== hitA – Ferric iron-binding periplasmic protein HitA in Pseudomonas aeruginosa ==

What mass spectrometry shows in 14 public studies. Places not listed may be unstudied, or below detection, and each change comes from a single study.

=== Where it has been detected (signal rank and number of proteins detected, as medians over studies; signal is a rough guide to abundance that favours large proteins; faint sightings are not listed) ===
cultured cells	#780 of 2800 (11 studies, middle half 520 to 1100)
cultured cells (Pseudomonas aeruginosa with Pseudomonas phage phiKZ)	#830 of 3000 (2 studies, 640 to 1000)
pellicle biofilm	#820 of 1800 (1 study)
cultured cells (Pseudomonas aeruginosa with Pseudomonas phage WCHPA-P1)	#1100 of 3400 (1 study)
intracellular in epithelial cells (Pseudomonas aeruginosa with Homo sapiens)	#1300 of 4200 (1 study)

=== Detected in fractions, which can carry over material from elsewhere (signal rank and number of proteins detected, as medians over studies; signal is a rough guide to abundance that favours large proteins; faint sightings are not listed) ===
cultured cells, soluble fraction	#250 of 2200 (1 study)

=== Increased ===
oxaborole-resistant mutant 11 vs wild type, in Pseudomonas aeruginosa cultured in LB medium to early stationary phase: 2.1-fold (n=4)
nutrient-replete growth vs 48 h nitrogen starvation, in Pseudomonas aeruginosa UCBPP-PA14 cells in MOPS minimal medium: 4.9-fold (n=4)

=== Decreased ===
piperacillin (4 h) vs untreated 4 h control, in Pseudomonas aeruginosa clinical isolate LESB58 grown in cation-adjusted Mueller-Hinton broth: 3.8-fold (n=4)